# Ak1, Adenylate kinase 1 in Drosophila melanogaster

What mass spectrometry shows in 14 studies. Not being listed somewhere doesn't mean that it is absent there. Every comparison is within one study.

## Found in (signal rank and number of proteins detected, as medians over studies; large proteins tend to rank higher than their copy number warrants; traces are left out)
whole body [no. 300 of 3100 (3 studies, 84 to 510)]
male accessory gland [no. 330 of 1500 (1 study)]
head [no. 600 of 4600 (4 studies, 340 to 790)]
testis [no. 720 of 5700 (1 study)]
larva [no. 740 of 5100 (2 studies, 340 to 1100)]
prepupa [no. 1200 of 6900 (1 study)]
flight muscle [no. 890 of 2200 (1 study)]
midgut [no. 820 of 1400 (1 study)]
female reproductive tract [no. 930 of 1700 (1 study)]

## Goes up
dissected guts of adult male Drosophila melanogaster | P. entomophila infection (6 h) vs uninfected | 1.5× (n=5)
dissected guts of adult male Drosophila melanogaster | P. entomophila infection (16 h) vs uninfected | 2.3× (n=5)
dissected guts of adult female Drosophila melanogaster | P. entomophila infection (16 h) vs uninfected | 2.7× (n=5)
indirect flight muscles of adult Drosophila melanogaster | salm knockdown vs wild type | 2.3× (n=2)
Drosophila melanogaster prepupae | Lsp2 knockdown vs control | 2× (n=6)

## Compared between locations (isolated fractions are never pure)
Drosophila melanogaster | jump muscle vs flight muscle | 2× higher (n=2)